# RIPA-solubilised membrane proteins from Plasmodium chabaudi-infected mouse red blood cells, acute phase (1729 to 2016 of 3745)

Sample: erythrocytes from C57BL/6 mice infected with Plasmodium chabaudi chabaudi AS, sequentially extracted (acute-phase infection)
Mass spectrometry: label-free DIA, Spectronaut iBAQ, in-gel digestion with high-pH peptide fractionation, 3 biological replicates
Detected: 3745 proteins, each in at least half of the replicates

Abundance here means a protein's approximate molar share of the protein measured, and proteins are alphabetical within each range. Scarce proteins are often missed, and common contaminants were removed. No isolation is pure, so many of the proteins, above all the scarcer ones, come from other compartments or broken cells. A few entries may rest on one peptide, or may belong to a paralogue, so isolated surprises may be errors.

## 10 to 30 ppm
Abcb1b (ATP-dependent translocase ABCB1) from Mus musculus: known location: cell membrane and apical cell membrane; Abcd1 (ATP-binding cassette sub-family D member 1) from Mus musculus: known location: peroxisome and mitochondrion; Abhd10 (Palmitoyl-protein thioesterase ABHD10, mitochondrial) from Mus musculus: known location: mitochondrion; Abhd11 (sn-1-specific diacylglycerol lipase ABHD11) from Mus musculus: known location: mitochondrion; Abhd17b (Alpha/beta hydrolase domain-containing protein 17B) from Mus musculus: known location: cell membrane and recycling endosome membrane; Acad10 (Acyl-CoA dehydrogenase family member 10) from Mus musculus; Acsf3 (Malonate--CoA ligase ACSF3, mitochondrial) from Mus musculus: known location: mitochondrion; Adcy5 (Adenylate cyclase type 5) from Mus musculus: known location: cell membrane and cell projection; Adrb2 (Beta-2 adrenergic receptor) from Mus musculus: known location: cell membrane and early endosome; Akr7a2 (Aflatoxin B1 aldehyde reductase member 2) from Mus musculus: known location: mitochondrion and Golgi; Ankrd13a (Ankyrin repeat domain-containing protein 13A) from Mus musculus: known location: cell membrane and late endosome; Anxa1 (Annexin A1) from Mus musculus: known location: nucleus and cytoplasm; Anxa2 (Annexin A2) from Mus musculus: known location: secreted and extracellular space; Anxa4 (Annexin A4) from Mus musculus: known location: zymogen granule membrane; Ap2b1 (AP-2 complex subunit beta) from Mus musculus: known location: cell membrane and membrane; Apobec3 (DNA dC->dU-editing enzyme APOBEC-3) from Mus musculus: known location: cytoplasm; Apoe (Apolipoprotein E) from Mus musculus: known location: secreted and extracellular space.
Arpc1a (Actin-related protein 2/3 complex subunit 1A) from Mus musculus: known location: cytoplasm and cytoskeleton; Atp6v0a2 (V-type proton ATPase 116 kDa subunit a 2) from Mus musculus: known location: cell membrane and endosome membrane; B2m (Beta-2-microglobulin) from Mus musculus: known location: secreted; B3gat3 (Galactosylgalactosylxylosylprotein 3-beta-glucuronosyltransferase 3) from Mus musculus: known location: Golgi; Bcap29 (B-cell receptor-associated protein 29) from Mus musculus: known location: endoplasmic reticulum; Bpnt2 (Golgi-resident adenosine 3',5'-bisphosphate 3'-phosphatase) from Mus musculus: known location: Golgi; Bsdc1 (BSD domain-containing protein 1) from Mus musculus; Bst2 (Bone marrow stromal antigen 2) from Mus musculus: known location: Golgi and cell membrane; Cab39 (Calcium-binding protein 39) from Mus musculus: known location: cytoplasm; Cars2 (Probable cysteine--tRNA ligase, mitochondrial) from Mus musculus: known location: mitochondrion; Cct3 (T-complex protein 1 subunit gamma) from Mus musculus: known location: cytoplasm; Cct7 (T-complex protein 1 subunit eta) from Mus musculus: known location: cytoplasm; Cct8 (T-complex protein 1 subunit theta) from Mus musculus: known location: cytoplasm and cytoskeleton; Cd1d1 (Antigen-presenting glycoprotein CD1d1) from Mus musculus: known location: cell membrane and endosome membrane; Cd48 (CD48 antigen) from Mus musculus: known location: cell membrane and membrane raft; Ceacam1 (Cell adhesion molecule CEACAM1) from Mus musculus: known location: cell membrane and lateral cell membrane; Chic2 (Cysteine-rich hydrophobic domain-containing protein 2) from Mus musculus: known location: membrane and Golgi.
Chmp3 (Charged multivesicular body protein 3) from Mus musculus: known location: cytoplasm and cytosol; Chmp4b (Charged multivesicular body protein 4b) from Mus musculus: known location: cytoplasm and cytosol; Clcc1 (Chloride channel CLIC-like protein 1) from Mus musculus: known location: endoplasmic reticulum; Clcn2 (Chloride channel protein 2) from Mus musculus: known location: cell membrane and myelin membrane; Clcn4 (H(+)/Cl(-) exchange transporter 4) from Mus musculus: known location: early endosome membrane and late endosome membrane; Cln8 (Protein CLN8) from Mus musculus: known location: endoplasmic reticulum; Cmas (N-acylneuraminate cytidylyltransferase) from Mus musculus: known location: nucleus; Cnn2 (Calponin-2) from Mus musculus; Cnr2 (Cannabinoid receptor 2) from Mus musculus: known location: cell membrane and cell projection; Coasy (Bifunctional coenzyme A synthase) from Mus musculus: known location: cytoplasm and mitochondrion; Cope (Coatomer subunit epsilon) from Mus musculus: known location: cytoplasm and Golgi; Coq3 (Ubiquinone biosynthesis O-methyltransferase, mitochondrial) from Mus musculus: known location: mitochondrion; Cox7a2 (Cytochrome c oxidase subunit 7A2, mitochondrial) from Mus musculus: known location: mitochondrion; Creld2 (Protein disulfide isomerase Creld2) from Mus musculus: known location: endoplasmic reticulum; Csnk1g1 (Casein kinase I isoform gamma-1) from Mus musculus: known location: cytoplasm; Cyp2b10 (Cytochrome P450 2B10) from Mus musculus: known location: endoplasmic reticulum and microsome membrane; Ddx1 (ATP-dependent RNA helicase DDX1) from Mus musculus: known location: nucleus and cytoplasm.
Dhcr7 (7-dehydrocholesterol reductase) from Mus musculus: known location: endoplasmic reticulum; Dhrs13 (Dehydrogenase/reductase SDR family member 13) from Mus musculus: known location: secreted; Dhrs7 (Dehydrogenase/reductase SDR family member 7) from Mus musculus: known location: endoplasmic reticulum; Dpy19l1 (Protein C-mannosyl-transferase DPY19L1) from Mus musculus: known location: endoplasmic reticulum; Eef1d (Elongation factor 1-delta) from Mus musculus: known location: nucleus; Ehd1 (EH domain-containing protein 1) from Mus musculus: known location: recycling endosome membrane and early endosome membrane; Ehd3 (EH domain-containing protein 3) from Mus musculus: known location: recycling endosome membrane and cell membrane; Eif2s2 (Eukaryotic translation initiation factor 2 subunit 2) from Mus musculus: known location: cytoplasm and cytosol; Eif4b (Eukaryotic translation initiation factor 4B) from Mus musculus; Epn1 (Epsin-1) from Mus musculus: known location: cytoplasm and cell membrane; Fabp5 (Fatty acid-binding protein 5) from Mus musculus: known location: cytoplasm and nucleus; Fam20b (Glycosaminoglycan xylosylkinase) from Mus musculus: known location: Golgi; Fastkd5 (FAST kinase domain-containing protein 5, mitochondrial) from Mus musculus: known location: mitochondrion; Fhl1 (Four and a half LIM domains protein 1) from Mus musculus: known location: cytoplasm and nucleus; Fkbp11 (Peptidyl-prolyl cis-trans isomerase FKBP11) from Mus musculus: known location: membrane; Frmd8 (FERM domain-containing protein 8) from Mus musculus: known location: cytoplasm and cytosol; Fxr1 (RNA-binding protein FXR1) from Mus musculus: known location: cytoplasm and cytoplasmic ribonucleoprotein granule.
G6pdx (Glucose-6-phosphate 1-dehydrogenase X) from Mus musculus: known location: cytoplasm and cytosol; Galnt7 (N-acetylgalactosaminyltransferase 7) from Mus musculus: known location: Golgi; Gdi2 (Rab GDP dissociation inhibitor beta) from Mus musculus: known location: cytoplasm and membrane; Gdpd1 (Lysophospholipase D GDPD1) from Mus musculus: known location: cytoplasm and membrane; Gltp (Glycolipid transfer protein) from Mus musculus: known location: cytoplasm; Gnpat (Dihydroxyacetone phosphate acyltransferase) from Mus musculus: known location: peroxisome; Golm1 (Golgi membrane protein 1) from Mus musculus: known location: Golgi; Grb2 (Growth factor receptor-bound protein 2) from Mus musculus: known location: nucleus and cytoplasm; Gtpbp2 (GTP-binding protein 2) from Mus musculus; Hacd2 (Very-long-chain (3R)-3-hydroxyacyl-CoA dehydratase 2) from Mus musculus: known location: endoplasmic reticulum; Hdhd5 (Haloacid dehalogenase-like hydrolase domain-containing 5) from Mus musculus; Hgsnat (Heparan-alpha-glucosaminide N-acetyltransferase) from Mus musculus: known location: lysosome; Idi1 (Isopentenyl-diphosphate Delta-isomerase 1) from Mus musculus: known location: peroxisome; Ipo5 (Importin-5) from Mus musculus: known location: cytoplasm and nucleus; Isg20 (Interferon-stimulated gene 20 kDa protein) from Mus musculus: known location: nucleus and nucleolus; Itgav (Integrin alpha-V) from Mus musculus: known location: cell membrane and cell junction; Kiaa2013 (Uncharacterized protein KIAA2013) from Mus musculus: known location: membrane.
Lclat1 (Lysocardiolipin acyltransferase 1) from Mus musculus: known location: endoplasmic reticulum; Lemd2 (LEM domain-containing protein 2) from Mus musculus: known location: nucleus and cytoplasm; Lims1 (LIM and senescent cell antigen-like-containing domain protein 1) from Mus musculus: known location: cell junction and focal adhesion; Lmf2 (Lipase maturation factor 2) from Mus musculus: known location: endoplasmic reticulum; Lrpap1 (Alpha-2-macroglobulin receptor-associated protein) from Mus musculus: known location: rough endoplasmic reticulum lumen and endoplasmic reticulum; Ltf (Lactotransferrin) from Mus musculus: known location: secreted and cytoplasmic granule; Maoa (Amine oxidase [flavin-containing] A) from Mus musculus: known location: mitochondrion; Mboat2 (Membrane-bound glycerophospholipid O-acyltransferase 2) from Mus musculus: known location: endoplasmic reticulum; Mcur1 (Mitochondrial calcium uniporter regulator 1) from Mus musculus: known location: mitochondrion; Mgat1 (Alpha-1,3-mannosyl-glycoprotein 2-beta-N-acetylglucosaminyltransferase) from Mus musculus: known location: Golgi and cytoplasm; Mmaa (Methylmalonic aciduria type A homolog, mitochondrial) from Mus musculus: known location: mitochondrion and cytoplasm; Mospd1 (Motile sperm domain-containing protein 1) from Mus musculus: known location: endoplasmic reticulum and Golgi; Mpp7 (MAGUK p55 subfamily member 7) from Mus musculus: known location: membrane and lateral cell membrane; Mrpl30 (Large ribosomal subunit protein uL30m) from Mus musculus: known location: mitochondrion; Mrpl41 (Large ribosomal subunit protein mL41) from Mus musculus: known location: mitochondrion; Mrpl48 (Large ribosomal subunit protein mL48) from Mus musculus: known location: mitochondrion; Mrps10 (Small ribosomal subunit protein uS10m) from Mus musculus: known location: mitochondrion.
Mrps11 (Small ribosomal subunit protein uS11m) from Mus musculus: known location: mitochondrion; Mrps24 (Small ribosomal subunit protein uS3m) from Mus musculus: known location: mitochondrion; Msra (Mitochondrial peptide methionine sulfoxide reductase) from Mus musculus: known location: mitochondrion and cytoplasm; Mthfd1 (C-1-tetrahydrofolate synthase, cytoplasmic) from Mus musculus: known location: cytoplasm; Mtpap (Poly(A) RNA polymerase, mitochondrial) from Mus musculus: known location: cytoplasm and mitochondrion; Mtres1 (Mitochondrial transcription rescue factor 1) from Mus musculus: known location: mitochondrion; Myo1g (Unconventional myosin-Ig) from Mus musculus: known location: cell membrane and cell projection; Myo6 (Unconventional myosin-VI) from Mus musculus: known location: Golgi and nucleus; Ninj1 (Ninjurin-1) from Mus musculus: known location: cell membrane and synaptic cell membrane; Nit2 (Omega-amidase NIT2) from Mus musculus: known location: cytoplasm; Nup210 (Nuclear pore membrane glycoprotein 210) from Mus musculus: known location: nucleus and nuclear pore complex; Oas3 (2'-5'-oligoadenylate synthase 3) from Mus musculus: known location: cytoplasm and nucleus; Oxnad1 (Oxidoreductase NAD-binding domain-containing protein 1) from Mus musculus; Paqr9 (Membrane progesterone receptor epsilon) from Mus musculus: known location: cell membrane; Parvb (Beta-parvin) from Mus musculus: known location: cell junction and focal adhesion; PCHAS_0104500 (RNA-binding protein, putative) from Plasmodium chabaudi; PCHAS_0106200 (translation initiation factor IF-2, putative) from Plasmodium chabaudi.
PCHAS_0107900 (T-complex protein 1 subunit zeta, putative) from Plasmodium chabaudi; PCHAS_0111000 (eukaryotic translation initiation factor 3 subunit L, putative) from Plasmodium chabaudi; PCHAS_0113500 (fam-a protein) from Plasmodium chabaudi; PCHAS_0202200 (phenylalanine--tRNA ligase alpha subunit, putative) from Plasmodium chabaudi; PCHAS_0208600 (aspartate--tRNA ligase, putative) from Plasmodium chabaudi; PCHAS_0305800 (26S proteasome regulatory subunit RPN1, putative) from Plasmodium chabaudi; PCHAS_0307200 (serine repeat antigen 2, putative) from Plasmodium chabaudi; PCHAS_0310800 (asparagine--tRNA ligase, putative) from Plasmodium chabaudi; PCHAS_0313900 (acyl-CoA synthetase, putative) from Plasmodium chabaudi; PCHAS_0316700 (thioesterase/thiol ester dehydrase-isomerase, putative) from Plasmodium chabaudi; PCHAS_0318100 (replication factor C subunit 1, putative) from Plasmodium chabaudi; PCHAS_0400900 (erythrocyte membrane antigen 1) from Plasmodium chabaudi; PCHAS_0401500 (fam-a protein) from Plasmodium chabaudi; PCHAS_0409300 (phosphoglycerate mutase, putative) from Plasmodium chabaudi; PCHAS_0409400 (parasite-infected erythrocyte surface protein) from Plasmodium chabaudi; PCHAS_0412700 (vesicle transport v-SNARE protein, putative) from Plasmodium chabaudi; PCHAS_0502700 (peptidase, putative) from Plasmodium chabaudi.
PCHAS_0509600 (conserved protein, unknown function) from Plasmodium chabaudi; PCHAS_0525400 (fam-a protein) from Plasmodium chabaudi; PCHAS_0619900 (phosphoinositide-binding protein, putative) from Plasmodium chabaudi; PCHAS_0702100 (fam-a protein) from Plasmodium chabaudi; PCHAS_0710400 (ER membrane protein complex subunit 8, putative) from Plasmodium chabaudi; PCHAS_0712700 (CLPTM1 domain-containing protein, putative) from Plasmodium chabaudi; PCHAS_0713100 (DnaJ protein, putative) from Plasmodium chabaudi; PCHAS_0723900 (ribosome assembly protein RRB1, putative) from Plasmodium chabaudi; PCHAS_0730300 (protein transport protein GOT1, putative) from Plasmodium chabaudi; PCHAS_0804400 (conserved Plasmodium protein, unknown function) from Plasmodium chabaudi; PCHAS_0804900 (AAA family ATPase, putative) from Plasmodium chabaudi; PCHAS_0809200 (ATP-dependent protease ATPase subunit ClpY, putative) from Plasmodium chabaudi; PCHAS_0812200 (cytosolic Fe-S cluster assembly factor NBP35, putative) from Plasmodium chabaudi; PCHAS_0813300 (inhibitor of cysteine proteases, putative) from Plasmodium chabaudi; PCHAS_0907100 (RNA-binding protein, putative) from Plasmodium chabaudi; PCHAS_0926900 (fam-d protein) from Plasmodium chabaudi; PCHAS_1007600 (U4/U6 small nuclear ribonucleoprotein PRP31, putative) from Plasmodium chabaudi.
PCHAS_1010200 (clathrin light chain, putative) from Plasmodium chabaudi; PCHAS_1011400 (Hsp70/Hsp90 organizing protein, putative) from Plasmodium chabaudi; PCHAS_1020500 (conserved Plasmodium protein, unknown function) from Plasmodium chabaudi; PCHAS_1033900 (conserved protein, unknown function) from Plasmodium chabaudi; PCHAS_1035800 (conserved Plasmodium protein, unknown function) from Plasmodium chabaudi; PCHAS_1100900 (Plasmodium exported protein, unknown function) from Plasmodium chabaudi; PCHAS_1116900 (conserved protein, unknown function) from Plasmodium chabaudi; PCHAS_1123000 (SNF2 helicase, putative) from Plasmodium chabaudi; PCHAS_1134300 (zinc finger protein, putative) from Plasmodium chabaudi; PCHAS_1140800 (aminomethyltransferase, mitochondrial, putative) from Plasmodium chabaudi; PCHAS_1142000 (signal recognition particle receptor subunit alpha, putative) from Plasmodium chabaudi; PCHAS_1209700 (eukaryotic translation initiation factor 2 subunit beta, putative) from Plasmodium chabaudi; PCHAS_1223500 (26S proteasome regulatory subunit RPN10, putative) from Plasmodium chabaudi; PCHAS_1231800 (phosducin-like protein 1, putative) from Plasmodium chabaudi; PCHAS_1242700 (Hsc70-interacting protein, putative) from Plasmodium chabaudi; PCHAS_1243100 (AP-1/2 complex subunit beta, putative) from Plasmodium chabaudi; PCHAS_1304500 (trailer hitch homolog, putative) from Plasmodium chabaudi.
PCHAS_1315600 (SNARE protein, putative) from Plasmodium chabaudi; PCHAS_1323300 (conserved Plasmodium protein, unknown function) from Plasmodium chabaudi; PCHAS_1330700 (fam-a protein) from Plasmodium chabaudi; PCHAS_1332600 (serine/threonine protein phosphatase UIS2, putative) from Plasmodium chabaudi; PCHAS_1337000 (shewanella-like protein phosphatase 1, putative) from Plasmodium chabaudi; PCHAS_1343400 (conserved protein, unknown function) from Plasmodium chabaudi; PCHAS_1352600 (transmembrane emp24 domain-containing protein, putative) from Plasmodium chabaudi; PCHAS_1355300 (tryptophan--tRNA ligase, putative) from Plasmodium chabaudi; PCHAS_1401500 (fam-a protein) from Plasmodium chabaudi; PCHAS_1402700 (protein UIS3, putative) from Plasmodium chabaudi; PCHAS_1416900 (choline-phosphate cytidylyltransferase, putative) from Plasmodium chabaudi; PCHAS_1417700 (zinc finger protein, putative) from Plasmodium chabaudi; PCHAS_1433600 (serpentine receptor, putative) from Plasmodium chabaudi; PCHAS_1435500 (PPPDE peptidase domain-containing protein, putative) from Plasmodium chabaudi; PCHAS_1436800 (aminophospholipid-transporting P-ATPase, putative) from Plasmodium chabaudi; PCHAS_1454100 (conserved Plasmodium protein, unknown function) from Plasmodium chabaudi; PCHAS_1455400 (sphingomyelin phosphodiesterase, putative) from Plasmodium chabaudi.
Pdcd6ip (Programmed cell death 6-interacting protein) from Mus musculus: known location: cytoplasm and cytosol; Pex11b (Peroxisomal membrane protein 11B) from Mus musculus: known location: peroxisome; Pf4 (Platelet factor 4) from Mus musculus: known location: secreted; Pfn1 (Profilin-1) from Mus musculus: known location: cytoplasm and cytoskeleton; Pheta2 (Sesquipedalian-2) from Mus musculus: known location: early endosome and recycling endosome; Pklr (Pyruvate kinase PKLR) from Mus musculus; Plp2 (Proteolipid protein 2) from Mus musculus: known location: membrane; Plscr4 (Phospholipid scramblase 4) from Mus musculus: known location: cell membrane and nucleus; Ppm1b (Protein phosphatase 1B) from Mus musculus: known location: cytoplasm and cytosol; Prkaa1 (5'-AMP-activated protein kinase catalytic subunit alpha-1) from Mus musculus: known location: cytoplasm and nucleus; Psma1 (Proteasome subunit alpha type-1) from Mus musculus: known location: cytoplasm and nucleus; Psmd6 (26S proteasome non-ATPase regulatory subunit 6) from Mus musculus; Psme1 (Proteasome activator complex subunit 1) from Mus musculus; Ptgr2 (Prostaglandin reductase 2) from Mus musculus: known location: cytoplasm; Rab24 (Ras-related protein Rab-24) from Mus musculus: known location: cytoplasm and cytosol; Rab3gap1 (Rab3 GTPase-activating protein catalytic subunit) from Mus musculus: known location: cytoplasm and endoplasmic reticulum; Rab6b (Ras-related protein Rab-6B) from Mus musculus: known location: Golgi and endoplasmic reticulum.
Rack1 (Small ribosomal subunit protein RACK1) from Mus musculus: known location: cell membrane and cytoplasm; Rad23a (UV excision repair protein RAD23 homolog A) from Mus musculus: known location: nucleus; Rars2 (Probable arginine--tRNA ligase, mitochondrial) from Mus musculus: known location: mitochondrion; Reep4 (Receptor expression-enhancing protein 4) from Mus musculus: known location: endoplasmic reticulum; Rhob (Rho-related GTP-binding protein RhoB) from Mus musculus: known location: late endosome membrane and cell membrane; Rnf170 (E3 ubiquitin-protein ligase RNF170) from Mus musculus: known location: endoplasmic reticulum; Sdcbp (Syntenin-1) from Mus musculus: known location: cell junction and focal adhesion; Sdf2 (Stromal cell-derived factor 2) from Mus musculus: known location: secreted; Serpina1d (Alpha-1-antitrypsin 1-4) from Mus musculus: known location: secreted; Sgpl1 (Sphingosine-1-phosphate lyase 1) from Mus musculus: known location: endoplasmic reticulum; Slc12a6 (Solute carrier family 12 member 6) from Mus musculus: known location: cell membrane and basolateral cell membrane; Slc15a4 (Solute carrier family 15 member 4) from Mus musculus: known location: lysosome and endosome membrane; Slc22a23 (Solute carrier family 22 member 23) from Mus musculus: known location: membrane; Slc25a17 (Peroxisomal membrane protein PMP34) from Mus musculus: known location: cytoplasm and peroxisome; Slc25a32 (Solute carrier family 25 member 32) from Mus musculus: known location: mitochondrion; Slc26a1 (Sulfate anion transporter 1) from Mus musculus: known location: cell membrane and basolateral cell membrane; Slc27a4 (Long-chain fatty acid transport protein 4) from Mus musculus: known location: endoplasmic reticulum.
Slc35b1 (Solute carrier family 35 member B1) from Mus musculus: known location: endoplasmic reticulum; Slc35b2 (Adenosine 3'-phospho 5'-phosphosulfate transporter 1) from Mus musculus: known location: Golgi; Slc35d3 (Solute carrier family 35 member D3) from Mus musculus: known location: cytoplasmic vesicle and secretory vesicle; Smpd4 (Sphingomyelin phosphodiesterase 4) from Mus musculus: known location: endoplasmic reticulum and Golgi; Snx3 (Sorting nexin-3) from Mus musculus: known location: early endosome and cytoplasmic vesicle; Snx5 (Sorting nexin-5) from Mus musculus: known location: endosome and early endosome; Sptbn1 (Spectrin beta chain, non-erythrocytic 1) from Mus musculus: known location: cytoplasm and cytoskeleton; Sptlc2 (Serine palmitoyltransferase 2) from Mus musculus: known location: endoplasmic reticulum; Sts (Steryl-sulfatase) from Mus musculus: known location: microsome membrane and endoplasmic reticulum; Sun2 (SUN domain-containing protein 2) from Mus musculus: known location: nucleus and endosome membrane; Syncrip (Heterogeneous nuclear ribonucleoprotein Q) from Mus musculus: known location: nucleus and nucleoplasm; Timmdc1 (Complex I assembly factor TIMMDC1, mitochondrial) from Mus musculus: known location: mitochondrion; Tmbim1 (Protein lifeguard 3) from Mus musculus: known location: membrane and lysosome; Tmem109 (Voltage-gated monoatomic cation channel TMEM109) from Mus musculus: known location: nucleus and endoplasmic reticulum; Tmem177 (Transmembrane protein 177) from Mus musculus: known location: mitochondrion; Tmem192 (Transmembrane protein 192) from Mus musculus: known location: lysosome and late endosome; Tmem230 (Transmembrane protein 230) from Mus musculus: known location: membrane and cytoplasmic vesicle.
Tmem41a (Transmembrane protein 41A) from Mus musculus: known location: membrane; Tmub2 (Transmembrane and ubiquitin-like domain-containing protein 2) from Mus musculus: known location: membrane; Tom1l1 (TOM1-like protein 1) from Mus musculus: known location: Golgi and endosome membrane; Tpm4 (Tropomyosin alpha-4 chain) from Mus musculus: known location: cytoplasm and cytoskeleton; Trnt1 (CCA tRNA nucleotidyltransferase 1, mitochondrial) from Mus musculus: known location: mitochondrion and cytoplasm; Tspan15 (Tetraspanin-15) from Mus musculus: known location: cell membrane and late endosome membrane; Tuba8 (Tubulin alpha-8 chain) from Mus musculus: known location: cytoplasm and cytoskeleton; Ubac1 (Ubiquitin-associated domain-containing protein 1) from Mus musculus: known location: cytoplasm; Ube2n (Ubiquitin-conjugating enzyme E2 N) from Mus musculus: known location: nucleus and cytoplasm; Ubqln1 (Ubiquilin-1) from Mus musculus: known location: nucleus and cytoplasm; Usp19 (Ubiquitin carboxyl-terminal hydrolase 19) from Mus musculus: known location: endoplasmic reticulum; Vcl (Vinculin) from Mus musculus: known location: cell membrane and cell junction; Wdr1 (WD repeat-containing protein 1) from Mus musculus: known location: cytoplasm and cytoskeleton; Wdr48 (WD repeat-containing protein 48) from Mus musculus: known location: nucleus and cytoplasm; Wwp2 (NEDD4-like E3 ubiquitin-protein ligase WWP2) from Mus musculus: known location: nucleus; Xpo7 (Exportin-7) from Mus musculus: known location: cytoplasm and nucleus; Ybx1 (Y-box-binding protein 1) from Mus musculus: known location: cytoplasm and nucleus.

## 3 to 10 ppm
Abca7 (ATP-binding cassette sub-family A member 7) from Mus musculus: known location: cell membrane and Golgi; Acsl6 (Long-chain-fatty-acid--CoA ligase 6) from Mus musculus: known location: mitochondrion and peroxisome; Adck1 (AarF domain-containing protein kinase 1) from Mus musculus: known location: mitochondrion; Cnpy3 (Protein canopy homolog 3) from Mus musculus: known location: endoplasmic reticulum; Copb1 (Coatomer subunit beta) from Mus musculus: known location: cytoplasm and Golgi; Coro1a (Coronin-1A) from Mus musculus: known location: cytoplasm and cytoskeleton; Cps1 (Carbamoyl-phosphate synthase [ammonia], mitochondrial) from Mus musculus: known location: mitochondrion and nucleus; Gadd45gip1 (Large ribosomal subunit protein mL64) from Mus musculus: known location: mitochondrion and nucleus; Gclm (Glutamate--cysteine ligase regulatory subunit) from Mus musculus; Gcn1 (Stalled ribosome sensor GCN1) from Mus musculus: known location: cytoplasm; Gcnt1 (Beta-1,3-galactosyl-O-glycosyl-glycoprotein beta-1,6-N-acetylglucosaminyltransferase) from Mus musculus: known location: Golgi; Gpm6b (Neuronal membrane glycoprotein M6-b) from Mus musculus: known location: membrane and cell membrane; Hnrnph1 (Heterogeneous nuclear ribonucleoprotein H) from Mus musculus: known location: nucleus and nucleoplasm; Mars2 (Methionine--tRNA ligase, mitochondrial) from Mus musculus: known location: mitochondrion; Minpp1 (Multiple inositol polyphosphate phosphatase 1) from Mus musculus: known location: endoplasmic reticulum and secreted; Mtfr2 (Mitochondrial fission regulator 2) from Mus musculus: known location: mitochondrion; PCHAS_0106000 (coatomer alpha subunit, putative) from Plasmodium chabaudi; PCHAS_0304900 (2-methoxy-6-polyprenyl-1,4-benzoquinol methylase, mitochondrial, putative) from Plasmodium chabaudi; PCHAS_0901400 (phenylalanine--tRNA ligase beta subunit, putative) from Plasmodium chabaudi.
PCHAS_0928300 (conserved oligomeric Golgi complex subunit 2, putative) from Plasmodium chabaudi; PCHAS_1126000 (acetyl-CoA synthetase, putative) from Plasmodium chabaudi; PCHAS_1340700 (dihydroorotase, putative) from Plasmodium chabaudi; PCHAS_1362600 (thioredoxin 2, putative) from Plasmodium chabaudi; Pex16 (Peroxisomal membrane protein PEX16) from Mus musculus: known location: peroxisome; Picalm (Phosphatidylinositol-binding clathrin assembly protein) from Mus musculus: known location: cell membrane and membrane; Rhbdd1 (Rhomboid-related protein 4) from Mus musculus: known location: endoplasmic reticulum and mitochondrion; Rragc (Ras-related GTP-binding protein C) from Mus musculus: known location: cytoplasm and nucleus; Scarf1 (Scavenger receptor class F member 1) from Mus musculus: known location: membrane; Stub1 (E3 ubiquitin-protein ligase CHIP) from Mus musculus: known location: cytoplasm and nucleus; Svil (Supervillin) from Mus musculus: known location: cell membrane and cytoplasm; Tmem168 (Transmembrane protein 168) from Mus musculus: known location: nucleus; Vps35 (Vacuolar protein sorting-associated protein 35) from Mus musculus: known location: cytoplasm and membrane; Zdhhc20 (Palmitoyltransferase ZDHHC20) from Mus musculus: known location: Golgi and cell membrane.